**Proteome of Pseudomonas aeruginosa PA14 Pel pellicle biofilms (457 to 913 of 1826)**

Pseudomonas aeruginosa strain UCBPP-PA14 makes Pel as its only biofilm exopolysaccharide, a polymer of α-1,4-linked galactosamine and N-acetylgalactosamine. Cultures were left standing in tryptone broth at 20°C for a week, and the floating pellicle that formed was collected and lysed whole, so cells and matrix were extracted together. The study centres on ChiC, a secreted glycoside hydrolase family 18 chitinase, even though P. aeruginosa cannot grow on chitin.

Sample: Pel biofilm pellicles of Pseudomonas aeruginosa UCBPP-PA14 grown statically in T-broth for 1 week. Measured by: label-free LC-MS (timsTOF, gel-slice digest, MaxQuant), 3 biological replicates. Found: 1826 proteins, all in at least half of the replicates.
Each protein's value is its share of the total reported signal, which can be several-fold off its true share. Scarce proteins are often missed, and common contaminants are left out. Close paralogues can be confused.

gene,description,share (%),seen in
fabF1,3-oxoacyl-[acyl-carrier-protein] synthase 2,0.026,3/3
phoP,Two-component response regulator PhoP,0.026,3/3
vacJ,Putative lipoprotein,0.026,3/3
PA14_05160,Pyridoxal phosphate homeostasis protein,0.026,3/3
PA14_46720,PhnB-like domain-containing protein,0.025,3/3
PA14_61410,PhnB-like domain-containing protein,0.025,3/3
frr,Ribosome-recycling factor,0.025,3/3
PA14_34490,Putative acyl-CoA dehydrogenase,0.025,3/3
rpoC,DNA-directed RNA polymerase subunit beta',0.025,3/3
PA14_53230,Probable oxidoreductase,0.025,3/3
gyrA,DNA gyrase subunit A,0.025,3/3
hyi,Putative hydroxypyruvate isomerase,0.025,3/3
PA14_46440,Putative acetyltransferase,0.025,3/3
ppnP,Pyrimidine/purine nucleoside phosphorylase,0.025,3/3
tgt,Queuine tRNA-ribosyltransferase,0.025,3/3
drgA,Putative nitroreductase,0.025,3/3
fabG,3-oxoacyl-[acyl-carrier-protein] reductase,0.025,3/3
PA14_42820,"Putative hydrolase, isochorismatase family",0.025,3/3
phaJ1,(R)-specific enoyl-CoA hydratase,0.025,3/3
PA14_24300,DUF1329 domain-containing protein,0.025,3/3
acdA,Putative acyl-CoA dehydrogenase,0.025,3/3
rpoB,DNA-directed RNA polymerase subunit beta,0.024,3/3
hchA,Protein/nucleic acid deglycase HchA,0.024,3/3
phzG1,Probable pyrodoxamine 5-phosphate oxidase,0.024,3/3
PA14_43040,Type VI secretion system contractile sheath small subunit,0.024,3/3
hfq,RNA-binding protein Hfq,0.024,3/3
PA14_53820,N-acetylmuramoyl-L-alanine amidase,0.024,3/3
PA14_12920,"Probable ABC-type taurine transporter, periplasmic component",0.024,3/3
bamA,Outer membrane protein assembly factor BamA,0.024,3/3
leuA,2-isopropylmalate synthase,0.023,3/3
aruF,Arginine/ornithine succinyltransferase AI subunit,0.023,3/3
bkdB,Dihydrolipoamide acetyltransferase component of pyruvate dehydrogenase complex,0.023,3/3
lepB,Signal peptidase I,0.023,3/3
pyrF,Orotidine 5'-phosphate decarboxylase,0.023,3/3
nosZ,Nitrous-oxide reductase,0.023,3/3
rmlB,"dTDP-glucose 4,6-dehydratase",0.022,3/3
catC,Muconolactone Delta-isomerase,0.022,3/3
ispG,4-hydroxy-3-methylbut-2-en-1-yl diphosphate synthase (flavodoxin),0.022,3/3
pncB2,Nicotinate phosphoribosyltransferase,0.022,3/3
hisF,Imidazole glycerol phosphate synthase subunit HisF,0.022,3/3
PA14_19750,(S)-ureidoglycine aminohydrolase cupin domain-containing protein,0.022,3/3
PA14_05220,Cystathionine beta-synthase,0.022,3/3
yafV,Putative amidohydrolase,0.022,3/3
PA14_40980,Putative Enoyl-CoA hydratase,0.022,3/3
amiC,Aliphatic amidase expression-regulating protein,0.022,3/3
ccmG,Cytochrome C biogenesis protein CcmG,0.022,3/3
glnK,Nitrogen regulatory protein PII,0.021,3/3
bglX,Periplasmic beta-glucosidase,0.021,3/3
PA14_68360,Putative beta-ketoacyl synthase,0.021,3/3
PA14_26540,Solute-binding protein family 3/N-terminal domain-containing protein,0.021,3/3
opgG,Glucans biosynthesis protein G,0.021,3/3
pdxY,Pyridoxal kinase PdxY,0.021,3/3
PA14_72660,Putative amidase,0.021,3/3
PA14_21010,Putative FAD-dependent monooxygenase,0.021,3/3
PA14_60730,Putative outer membrane protein,0.021,3/3
gltJ,Putative permease of ABC transporter,0.021,3/3
fabZ,3-hydroxyacyl-[acyl-carrier-protein] dehydratase FabZ,0.021,3/3
aroB,3-dehydroquinate synthase,0.021,3/3
aptA,Beta-alanine--pyruvate transaminase,0.021,3/3
scoA,3-oxoadipate CoA-transferase,0.021,3/3
glnA,Glutamine synthetase,0.02,3/3
qor,Quinone oxidoreductase,0.02,3/3
ttg2D,Putative toluene tolerance protein,0.02,3/3
PA14_53500,OmpA-like domain-containing protein,0.02,3/3
PA14_70740,Putative exported protein,0.02,3/3
PA14_27070,Putative membrane protein,0.02,3/3
accC,Biotin carboxylase,0.02,3/3
PA14_01830,Adenine deaminase,0.02,3/3
ubiX,Flavin prenyltransferase UbiX,0.02,3/3
glyA2,Serine hydroxymethyltransferase,0.02,3/3
PA14_64500,Putative transcriptional regulator,0.02,3/3
aspC,Aminotransferase,0.02,3/3
PA14_40040,Putative penicillin acylase,0.02,3/3
ycfH,"Putative deoxyribonuclease, TatD family",0.019,3/3
PA14_72870,Putative glutamate-1-semialdehyde aminotransferase,0.019,3/3
PA14_67840,Putative ABC-type amino acid transporter,0.019,3/3
PA14_11810,Putative aldehyde dehydrogenase,0.019,3/3
lptE,LPS-assembly lipoprotein LptE,0.019,3/3
guaA,GMP synthase [glutamine-hydrolyzing],0.019,3/3
sucA,Oxoglutarate dehydrogenase (succinyl-transferring),0.019,3/3
PA14_38080,Putative cysteine proteases,0.019,3/3
gcvH2,Glycine cleavage system H protein,0.019,3/3
PA14_57740,GTP cyclohydrolase 1 type 2 homolog,0.019,3/3
ubiD,3-octaprenyl-4-hydroxybenzoate carboxy-lyase,0.018,3/3
lpd3,Dihydrolipoyl dehydrogenase,0.018,3/3
rplN,Large ribosomal subunit protein uL14,0.018,3/3
PA14_57180,Corrinoid adenosyltransferase,0.018,3/3
mtlE,Putative binding protein component of ABC maltose/mannitol transporter,0.018,3/3
speD,S-adenosylmethionine decarboxylase proenzyme,0.018,3/3
PA14_38340,Putative ring-cleaving dioxygenase,0.018,3/3
phhA,Phe-4-monooxygenase,0.018,3/3
trpC,Indole-3-glycerol phosphate synthase,0.018,3/3
mqoB,Probable malate:quinone oxidoreductase,0.018,3/3
fadD1,Long-chain-fatty-acid--CoA ligase,0.018,3/3
PA14_09380,Putative transporter,0.018,3/3
phuT,Putative periplasmic binding protein,0.018,3/3
PA14_41080,Putative hydroxyacylglutathione hydrolase,0.018,3/3
gcd,Glucose dehydrogenase,0.018,3/3
sohB,Putative protease,0.018,3/3
PA14_70100,Putative Glycine/D-amino acid oxidase,0.017,3/3
PA14_22310,AB hydrolase-1 domain-containing protein,0.017,3/3
rplM,Large ribosomal subunit protein uL13,0.017,3/3
csdA,Putative cysteine sulfinate desulfinase,0.017,3/3
aprI,Alkaline proteinase inhibitor AprI,0.017,3/3
PA14_25620,23S rRNA accumulation protein YceD,0.017,3/3
cioA,"CioA, cyanide insensitive terminal oxidase",0.017,3/3
PA14_00820,Gly-zipper_Omp domain-containing protein,0.017,3/3
PA14_32950,Amidohydrolase 3 domain-containing protein,0.017,3/3
gnyB,Acyl-CoA carboxyltransferase beta chain,0.017,3/3
hisC2,Histidinol-phosphate aminotransferase,0.017,3/3
PA14_53040,MliC domain-containing protein,0.017,3/3
edaA,2-dehydro-3-deoxy-phosphogluconate aldolase,0.017,3/3
icmP,Insulin-cleaving metalloproteinase outer membrane,0.017,3/3
yjeF,Bifunctional NAD(P)H-hydrate repair enzyme,0.017,3/3
pabC,4-amino-4-deoxychorismate lyase,0.017,3/3
PA14_25790,Putative selenocysteine lyase,0.017,3/3
PA14_18180,Putative Antibiotic biosynthesis monooxygenase,0.016,3/3
PA14_05890,Putative stomatin-like transmembrane protein,0.016,3/3
PA14_03980,Putative penicillin amidase,0.016,3/3
oprG,Outer membrane protein OprG,0.016,3/3
PA14_64440,Oxaloacetate decarboxylase,0.016,3/3
tyrZ,Tyrosine--tRNA ligase,0.016,3/3
nadE,NH(3)-dependent NAD(+) synthetase,0.016,3/3
PA14_45190,Putative glycerol kinase,0.016,3/3
codA,Cytosine deaminase,0.016,3/3
kynB,Kynurenine formamidase,0.016,3/3
pdxB,Erythronate-4-phosphate dehydrogenase,0.016,3/3
PA14_26390,Putative iron transport system substrate-binding protein,0.016,3/3
ycgM,Putative fumarylacetoacetate hydrolase family protein,0.016,3/3
ilvH,Acetolactate synthase,0.016,3/3
PA14_50610,Probable short-chain dehydrogenase,0.016,3/3
antB,Anthranilate dioxygenase small subunit,0.016,3/3
pchE,Pyochelin synthetase PchE,0.016,3/3
PA14_08380,Putative redox protein,0.016,3/3
PA14_57850,Mce/MlaD domain-containing protein,0.016,3/3
osmC,Osmotically inducible protein OsmC,0.015,3/3
PA14_65640,Phytase-like domain-containing protein,0.015,3/3
gnyA,Biotin carboxylase,0.015,3/3
hslO,33 kDa chaperonin,0.015,2/3
PA14_49070,CoA transferase,0.015,3/3
acsA,Putative AMP-(Fatty) acid ligase,0.015,3/3
PA14_63340,Putative lipoprotein,0.015,3/3
pqsC,PqsC,0.015,3/3
PA14_57040,Heme iron utilization protein,0.015,3/3
PA14_35880,Probable aldehyde dehydrogenase,0.015,3/3
PA14_01970,Putative RND efflux transporter,0.015,3/3
phoU,Phosphate-specific transport system accessory protein PhoU,0.015,3/3
folE2,GTP cyclohydrolase 1,0.015,3/3
fabH,Beta-ketoacyl-[acyl-carrier-protein] synthase III,0.015,3/3
hemE,Uroporphyrinogen decarboxylase,0.015,3/3
acnB,Aconitate hydratase B,0.015,3/3
ylbA,Uncharacterized protein,0.015,3/3
pdhA,Pyruvate dehydrogenase E1 component subunit alpha,0.015,3/3
PA14_33160,Uncharacterized protein PA14_33160,0.015,3/3
rbsR,Ribose operon repressor RbsR,0.014,3/3
PA14_63830,Putative N-hydroxyarylamine O-acetyltransferase,0.014,3/3
phzS,Flavin-containing monooxygenase,0.014,3/3
ribB,"3,4-dihydroxy-2-butanone 4-phosphate synthase",0.014,3/3
hutG,N-formylglutamate amidohydrolase,0.014,3/3
PA14_38720,Glycolipid-binding domain-containing protein,0.014,3/3
PA14_53810,Activator of Hsp90 ATPase homologue 1/2-like C-terminal domain-containing protein,0.014,3/3
PA14_53120,TenA family transcriptional regulator,0.014,3/3
PA14_57900,3-deoxy-D-manno-octulosonate 8-phosphate phosphatase KdsC,0.014,3/3
cmpX,Putative cytoplasmic membrane protein,0.014,3/3
PA14_31510,Putative short-chain dehydrogenase,0.014,3/3
trpB,Tryptophan synthase beta chain,0.014,3/3
PA14_06310,Glycine cleavage system transcriptional repressor,0.014,3/3
PA14_03090,Putative CBS domain,0.014,3/3
rplY,Large ribosomal subunit protein bL25,0.013,3/3
speA,Biosynthetic arginine decarboxylase,0.013,3/3
PA14_28280,"Putative phenazine biosynthesis protein, PhzF family",0.013,3/3
alr,Alanine racemase,0.013,3/3
hisS,Histidine--tRNA ligase,0.013,3/3
topA,DNA topoisomerase 1,0.013,3/3
pchI,Putative ATP-binding component of ABC transporter,0.013,3/3
ordL,Putative oxidoreductase,0.013,3/3
PA14_12860,Nitroreductase domain-containing protein,0.013,3/3
PA14_11480,ABC transporter substrate-binding protein,0.013,3/3
PA14_16360,Putative oxidase,0.013,3/3
alaS,Alanine--tRNA ligase,0.013,3/3
PA14_12570,Probable AsnC-family transcriptional regulator,0.013,3/3
mocA,Putative oxidoreductase,0.013,3/3
argF,Ornithine carbamoyltransferase,0.012,3/3
prpC,Citrate synthase,0.012,3/3
carA,Carbamoyl-phosphate synthase small chain,0.012,3/3
PA14_43790,Putative aldehyde dehydrogenase,0.012,3/3
PA14_16370,Putative membrane protein,0.012,3/3
PA14_71230,Nuclear transport factor 2 family protein,0.012,3/3
clpP,ATP-dependent Clp protease proteolytic subunit,0.012,3/3
PA14_15850,MutT/nudix family protein,0.012,3/3
dapC,Succinyldiaminopimelate transaminase,0.012,3/3
rnr,Ribonuclease R,0.012,3/3
dapB,4-hydroxy-tetrahydrodipicolinate reductase,0.012,3/3
gloA3,Lactoylglutathione lyase,0.012,3/3
tsp,Periplasmic tail-specific protease,0.012,3/3
orn,Oligoribonuclease,0.012,3/3
PA14_13350,Immunity protein 52 domain-containing protein,0.012,3/3
ycbL,Uncharacterized protein,0.012,3/3
tolB,Tol-Pal system protein TolB,0.012,3/3
pdhB,"Putative pyruvate dehydrogenase E1 component, beta subunit",0.012,3/3
PA14_19210,Putative dihydrofolate reductase,0.012,3/3
PA14_11650,FecR protein domain-containing protein,0.012,3/3
rplS,Large ribosomal subunit protein bL19,0.012,3/3
PA14_16840,Putative lipoprotein,0.012,3/3
PA14_14140,Glutathione S-transferase family protein,0.011,3/3
PA14_57540,Putative cytochrome c1,0.011,3/3
cynS,Cyanate hydratase,0.011,3/3
PA14_07250,Putative isomerase,0.011,3/3
PA14_43100,Putative Rhs family protein,0.011,3/3
pelC,Putative lipoprotein,0.011,3/3
ssuF,Putative molybdopterin-binding protein,0.011,3/3
PA14_16210,YaeQ family protein,0.011,3/3
cstA,Carbon starvation protein,0.011,3/3
PA14_10380,Uncharacterized protein,0.011,3/3
PA14_10530,"Putative transcriptional regulator, GntR family",0.011,3/3
cobP,Bifunctional adenosylcobalamin biosynthesis protein,0.011,3/3
PA14_10700,Putative bacteriophytochrome,0.011,3/3
PA14_43130,Putative aminotransferase,0.011,3/3
sspA,Stringent starvation protein A,0.011,3/3
bkdA1,2-oxoisovalerate dehydrogenase subunit alpha,0.011,3/3
rne,Ribonuclease E,0.011,3/3
csy2,CRISPR-associated protein Csy2,0.011,2/3
PA14_06960,Putative oxidoreductase,0.011,3/3
PA14_48450,Putative peptidyl-arginine deiminase,0.011,3/3
xdhA,Xanthine dehydrogenase,0.011,3/3
PA14_70350,Putative thioesterase,0.011,3/3
PA14_64920,Putative methyl-accepting chemotaxis protein,0.011,3/3
potF,Putative periplasmic spermidine/putrescine-binding protein,0.011,3/3
phaC2,Poly(3-hydroxyalkanoic acid) synthase 2,0.011,3/3
mexG,Putative membrane protein,0.011,3/3
PA14_48750,Putative redox protein,0.011,3/3
spuA,Glutamine amidotransferase,0.011,3/3
PA14_73090,Putative beta-lactamase,0.011,3/3
flgL,Flagellar hook-associated protein type 3 FlgL,0.01,2/3
PA14_09780,VOC family protein,0.01,3/3
PA14_26960,Putative acyl-CoA thioesterase,0.01,3/3
gyrB,DNA gyrase subunit B,0.01,3/3
folD,Bifunctional protein FolD,0.01,2/3
flgK,Flagellar hook-associated protein 1,0.01,3/3
dadA,D-amino acid dehydrogenase,0.01,3/3
PA14_58080,Putative carbon-nitrogen hydrolase,0.01,3/3
speB1,Agmatinase,0.01,3/3
rnk,Nucleoside diphosphate kinase regulator,0.01,3/3
PA14_15140,Isochorismatase-like domain-containing protein,0.01,3/3
PA14_34770,"Putative ABC transporter, periplasmic binding protein",0.01,3/3
PA14_57870,Intermembrane phospholipid transport system permease protein MlaE,0.01,3/3
pslG,Putative glycosyl hydrolase,0.01,3/3
PA14_35890,Putative aminotransferase,0.01,3/3
rpoA,DNA-directed RNA polymerase subunit alpha,0.01,3/3
queF,NADPH-dependent 7-cyano-7-deazaguanine reductase,0.01,3/3
PA14_25910,Putative lipase,0.01,3/3
PA14_26420,Putative TonB-dependent receptor,0.0099,3/3
PA14_57880,Putative toluene tolerance ABC efflux transporter,0.0099,3/3
dacC,Serine-type D-Ala-D-Ala carboxypeptidase,0.0099,3/3
phuR,Putative haem/haemoglobin uptake outer membrane receptor PhuR,0.0099,3/3
PA14_04140,"Putative oxidoreductase, FAD-binding",0.0099,3/3
PA14_11320,DUF2796 domain-containing protein,0.0098,3/3
radA,DNA repair protein RadA,0.0098,3/3
dcd2,Putative deoxycytidine deaminase,0.0098,3/3
PA14_63360,Putative peroxiredoxin,0.0097,3/3
PA14_56660,Probable xenobiotic reductase B,0.0097,2/3
hisB,Imidazoleglycerol-phosphate dehydratase,0.0097,3/3
ompR,Two-component response regulator OmpR,0.0097,3/3
PA14_67970,Putative dehydrogenase,0.0097,3/3
narG,Nitrate reductase (quinone),0.0097,3/3
PA14_02450,"Putative NAD(P) transhydrogenase, subunit alpha part 1",0.0096,3/3
PA14_40180,Putative oxidoreductase subunit,0.0095,3/3
pchH,Putative ATP-binding component of ABC transporter,0.0095,3/3
PA14_00470,Dodecin flavoprotein,0.0094,3/3
dppB,Di/tripeptide transport system permease protein DppB,0.0094,3/3
rpsC,Small ribosomal subunit protein uS3,0.0094,3/3
PA14_16630,"Putative outer membrane protein, OmpA",0.0094,3/3
ppa,Inorganic pyrophosphatase,0.0094,3/3
dapD,"2,3,4,5-tetrahydropyridine-2,6-dicarboxylate N-succinyltransferase",0.0094,3/3
PA14_34460,Putative alkylhydroperoxidase,0.0093,3/3
purL,Phosphoribosylformylglycinamidine synthase,0.0093,3/3
hisD,Histidinol dehydrogenase,0.0093,3/3
ispH,4-hydroxy-3-methylbut-2-enyl diphosphate reductase,0.0092,3/3
PA14_31500,Putative acyl-coenzyme A synthetases/AMP-(Fatty) acid ligases,0.0091,3/3
sdhB,Succinate dehydrogenase (B subunit),0.0091,3/3
trpF,N-(5'-phosphoribosyl)anthranilate isomerase,0.0091,3/3
phaF,Polyhydroxyalkanoate synthesis protein PhaF,0.0091,3/3
ahpF,Alkyl hydroperoxide reductase subunit F,0.009,3/3
PA14_31850,Putative protease,0.009,3/3
PA14_46750,Exo-alpha-sialidase,0.009,3/3
PA14_51190,Thiolase C-terminal domain-containing protein,0.009,3/3
bdhA,3-hydroxybutyrate dehydrogenase,0.0089,3/3
trxB2,Thioredoxin reductase,0.0089,3/3
ssuA,Putative ABC-type transporter periplasmic sulfonate-binding protein,0.0089,3/3
mexI,Probable RND efflux transporter,0.0088,3/3
betB,Betaine aldehyde dehydrogenase,0.0087,3/3
dapE,Succinyl-diaminopimelate desuccinylase,0.0087,3/3
motA,Chemotaxis protein MotA,0.0086,3/3
ispF,"2-C-methyl-D-erythritol 2,4-cyclodiphosphate synthase",0.0086,3/3
yciK,"Putative oxidoreductase, short-chain dehydrogenase/reductase family",0.0086,3/3
apeB,Probable M18 family aminopeptidase 2,0.0086,3/3
PA14_19700,Putative class II aldolase/adducin domain protein,0.0085,3/3
glmM,Phosphoglucosamine mutase,0.0084,3/3
ompK,Protein CyaE,0.0084,3/3
rplV,Large ribosomal subunit protein uL22,0.0083,3/3
PA14_01220,Uncharacterized protein,0.0083,3/3
nusG,Transcription termination/antitermination protein NusG,0.0082,3/3
gpFII,Putative phage tail tube protein,0.0082,3/3
rpmB,Large ribosomal subunit protein bL28,0.0081,3/3
phnD,Binding protein component of ABC phosphonate transporter,0.008,3/3
PA14_36020,Paraquat-inducible protein B,0.008,3/3
yciL,Pseudouridine synthase,0.008,3/3
PA14_59190,Uncharacterized protein,0.008,3/3
rplX,Large ribosomal subunit protein uL24,0.0079,3/3
pqsB,PqsB,0.0078,3/3
PA14_12450,Possible acyl-CoA dehydrogenase,0.0078,3/3
PA14_19940,Secreted protein,0.0078,3/3
rph,Ribonuclease PH,0.0078,3/3
fadD2,Long-chain-fatty-acid--CoA ligase,0.0078,3/3
PA14_39520,Putative hydroxylase large subunit,0.0078,3/3
PA14_67410,HutD family protein,0.0078,3/3
PA14_60200,Purine nucleoside phosphorylase,0.0077,3/3
rplK,Large ribosomal subunit protein uL11,0.0076,3/3
PA14_30800,Putative nitroreductase,0.0076,3/3
cyp23,Cytochrome P450,0.0076,3/3
ddlA,D-alanine--D-alanine ligase,0.0076,2/3
PA14_16590,TIGR00266 family protein,0.0076,3/3
PA14_26990,Terminase,0.0076,3/3
fnr-2,Ferredoxin--NADP reductase,0.0075,3/3
PA14_46150,Putative hydrolase,0.0075,3/3
fdnH,Formate dehydrogenase iron-sulfur subunit,0.0075,3/3
PA14_53980,2-methylaconitate cis-trans isomerase PrpF,0.0075,3/3
modA,Molybdate-binding periplasmic protein modA,0.0075,3/3
yfcY,Putative acyl-CoA thiolase,0.0074,3/3
nadA,Quinolinate synthase,0.0074,3/3
iscS,Cysteine desulfurase IscS,0.0074,3/3
xcpS,General secretion pathway protein F,0.0074,3/3
fliD,Flagellar hook-associated protein 2,0.0074,2/3
ydjA,Putative NAD(P)H nitroreductase,0.0073,3/3
rplR,Large ribosomal subunit protein uL18,0.0073,3/3
PA14_06120,Putative glutathione S-transferase,0.0072,3/3
xdhB,Xanthine dehydrogenase,0.0072,3/3
PA14_32300,Putative kinase,0.0071,3/3
wspA,Putative methyl-accepting chemotaxis transducer,0.007,3/3
PA14_21000,Phthiocerol/phthiodiolone dimycocerosyl transferase,0.007,3/3
cobC,L-threonine-O-3-phosphate decarboxylase,0.007,3/3
aotO,Succinylglutamate desuccinylase/Aspartoacylase catalytic domain-containing protein,0.0069,3/3
PA14_24940,Putative oxidase,0.0069,3/3
PA14_14130,SnoaL-like domain-containing protein,0.0069,3/3
PA14_46770,YCII-related domain-containing protein,0.0069,3/3
PA14_13360,Tox-REase-5 domain-containing protein,0.0068,3/3
PA14_72520,ribonucleoside-diphosphate reductase,0.0068,3/3
gnd,Gluconate dehydrogenase,0.0067,3/3
PA14_70790,Putative two-component response regulator,0.0067,3/3
groES,Co-chaperonin GroES,0.0067,3/3
trx-1,Putative thioredoxin,0.0067,3/3
tpm,Thiopurine S-methyltransferase,0.0067,3/3
PA14_26570,Putative transcriptional regulator,0.0067,3/3
PA14_68480,Chorismate mutase,0.0066,3/3
PA14_58620,VOC domain-containing protein,0.0066,3/3
potF4,Putative periplasmic spermidine/putrescine-binding protein,0.0066,3/3
PA14_51600,Uncharacterized protein,0.0066,3/3
pyrG,CTP synthase,0.0066,3/3
PA14_31770,Putative oxidoreductase,0.0066,3/3
pvdL,PvdL,0.0065,3/3
PA14_43650,Putative outer membrane receptor protein,0.0065,3/3
pcaH,"Protocatechuate 3,4-dioxygenase, beta subunit",0.0065,3/3
hitA,Ferric iron-binding periplasmic protein HitA,0.0064,3/3
hisI,Phosphoribosyl-AMP cyclohydrolase,0.0064,3/3
dsrE,Putative sulfur reductase protein,0.0064,3/3
PA14_21450,Phage_base_V domain-containing protein,0.0064,3/3
PA14_20770,STAS-domain containing protein PA14_20770,0.0063,3/3
PA14_37210,Putative hydro-lyase PA14_37210,0.0063,3/3
mscL,Large-conductance mechanosensitive channel,0.0062,3/3
mnmA,tRNA-specific 2-thiouridylase MnmA,0.0062,3/3
PA14_72130,CENP-V/GFA domain-containing protein,0.0062,3/3
nirS,Nitrite reductase,0.0062,3/3
PA14_61500,Spore coat protein U/FanG domain-containing protein,0.0062,3/3
prs,Ribose-phosphate pyrophosphokinase,0.0062,3/3
pchP,Phosphorylcholine phosphatase,0.0062,3/3
PA14_56850,Putative lipoprotein,0.0061,3/3
moaB1,Molybdenum cofactor biosynthesis protein B,0.0061,3/3
PA14_09790,Putative transcriptional regulator,0.0061,3/3
PA14_66170,Putative carbamoyltransferase,0.0061,3/3
PA14_66150,GNAT family N-acetyltransferase,0.0061,3/3
PA14_57950,Putative ribosomal subunit interface protein,0.0061,3/3
PA14_58290,DUF2135 domain-containing protein,0.006,3/3
pcaB,"3-carboxy-cis,cis-muconate cycloisomerase",0.006,2/3
PA14_43250,CENP-V/GFA domain-containing protein,0.006,3/3
ppiA,Peptidyl-prolyl cis-trans isomerase,0.006,3/3
pelB,Uncharacterized protein,0.006,3/3
nuoE,NADH dehydrogenase I subunit E,0.006,3/3
ubiB,Probable protein kinase UbiB,0.006,3/3
PA14_22480,3-phosphoglycerate kinase,0.006,3/3
PA14_05020,Uncharacterized protein,0.0059,3/3
pfpI,Putative protease,0.0059,3/3
ycgB,Putative sporulation protein,0.0059,3/3
PA14_58580,PKHD-type hydroxylase PA14_58580,0.0059,3/3
opmQ,Putative outer membrane protein,0.0059,3/3
bkdA2,"2-oxoisovalerate dehydrogenase, beta subunit",0.0059,3/3
PA14_56520,Amidase,0.0059,3/3
PA14_51280,Glycine cleavage system transcriptional repressor,0.0059,3/3
PA14_67400,"Putative ABC transporter, periplasmic substrate-binding protein",0.0059,3/3
PA14_57560,Cytochrome b,0.0058,3/3
PA14_11130,Putative short chain dehydrogenase,0.0058,3/3
hisA,1-(5-phosphoribosyl)-5-[(5-phosphoribosylamino)methylideneamino] imidazole-4-carboxamide isomerase,0.0058,3/3
PA14_04730,Probable gamma-glutamyltranspeptidase,0.0058,3/3
PA14_50640,Uncharacterized protein,0.0058,3/3
moeA2,Molybdopterin molybdenumtransferase,0.0058,3/3
PA14_21130,Putative outer membrane lipoprotein,0.0058,3/3
PA14_28380,(S)-ureidoglycine aminohydrolase cupin domain-containing protein,0.0057,3/3
PA14_19410,Polyphosphate kinase-2-related domain-containing protein,0.0057,3/3
PA14_45150,Putative transcriptional regulator,0.0057,3/3
PA14_61360,Putative acetyltransferase,0.0057,3/3
PA14_12550,Globin domain-containing protein,0.0057,3/3
hupA,Putative DNA-binding protein HU family,0.0057,3/3
PA14_09550,Putative 3-carboxymuconate cyclase,0.0057,3/3
attL,"Putative alcohol dehydrogenase, iron-containing",0.0056,3/3
PA14_60580,DUF4105 domain-containing protein,0.0056,3/3
PA14_61440,Secreted protein,0.0056,3/3
PA14_28490,Putative membrane protein,0.0056,3/3
ydhD,Glutaredoxin,0.0056,3/3
PA14_28990,Uncharacterized protein,0.0056,3/3
PA14_66350,Putative acyl-CoA dehydrogenase,0.0056,3/3
oadA,Putative transcarboxylase subunit,0.0056,3/3
PA14_48730,Putative pirin protein,0.0056,3/3
glpD,Glycerol-3-phosphate dehydrogenase,0.0056,3/3
hemH,Ferrochelatase,0.0056,3/3
PA14_68080,"Putative amino acid ABC transporter, permease protein",0.0056,3/3
fur,Ferric uptake regulation protein,0.0055,3/3
kynA,"Tryptophan 2,3-dioxygenase",0.0055,3/3
purT,Formate-dependent phosphoribosylglycinamide formyltransferase,0.0055,3/3
fbp,"Fructose-1,6-bisphosphatase class 1",0.0054,3/3
PA14_14270,"Putative hydrolase, isochorismatase family",0.0054,3/3
PA14_43890,Putative thioesterase,0.0054,3/3
kdsB,3-deoxy-manno-octulosonate cytidylyltransferase,0.0054,3/3
glgB,"1,4-alpha-glucan branching enzyme GlgB",0.0054,2/3
phaC1,Poly(3-hydroxyalkanoic acid) synthase 1,0.0054,3/3
lptA,Lipopolysaccharide export system protein LptA,0.0053,3/3
PA14_01020,Type VI secretion system contractile sheath large subunit,0.0053,3/3
malQ,4-alpha-glucanotransferase,0.0053,3/3
PA14_43880,Putative thioesterase,0.0052,3/3
PA14_58530,Putative allophanate hydrolase subunit 1,0.0052,3/3
PA14_43190,Probable oxidoreductase,0.0052,3/3
PA14_22060,Putative patatin family protein,0.0052,3/3
PA14_46900,Sn-glycerol-3-phosphate transporter,0.0052,3/3
glyQ,Glycine--tRNA ligase alpha subunit,0.0052,3/3
rplD,Large ribosomal subunit protein uL4,0.0052,3/3
phzF1,Probable phenazine biosynthesis protein,0.0052,3/3
PA14_39440,Cytochrome c domain-containing protein,0.0051,3/3
proS,Proline--tRNA ligase,0.0051,3/3
PA14_59620,DUF3218 domain-containing protein,0.0051,3/3
gnyD,"Citronelloyl-CoA dehydrogenase, GnyD",0.0051,3/3
PA14_16390,Putative glucose-methanol-choline oxidoreductase,0.0051,3/3
fbpA,"Putative iron ABC transporter, periplasmic iron-binding protein",0.0051,3/3
phzE1,Phenazine biosynthesis protein PhzE,0.0051,3/3
PA14_53860,VOC domain-containing protein,0.0051,3/3
aroC,Chorismate synthase,0.005,3/3
PA14_61550,Spore coat protein U/FanG domain-containing protein,0.005,3/3
rplF,Large ribosomal subunit protein uL6,0.005,3/3
cheB,Protein-glutamate methylesterase/protein-glutamine glutaminase,0.005,2/3
PA14_26750,DUF1446 domain-containing protein,0.005,3/3